# Chlorocebus sabaeus Nicotinamide phosphoribosyltransferase (NAMPT)

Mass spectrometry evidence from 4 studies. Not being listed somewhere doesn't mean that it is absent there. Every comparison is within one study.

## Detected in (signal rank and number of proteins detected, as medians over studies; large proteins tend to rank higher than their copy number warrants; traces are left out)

• COS-7 cells [no. 1100 of 7900 (1 study)]
• Vero E6 cells (Chlorocebus sabaeus with Severe acute respiratory syndrome coronavirus 2) [no. 950 of 4400 (3 studies, 940 to 2900)]
• Vero E6 cells [no. 1700 of 5100 (2 studies, 1100 to 2300)]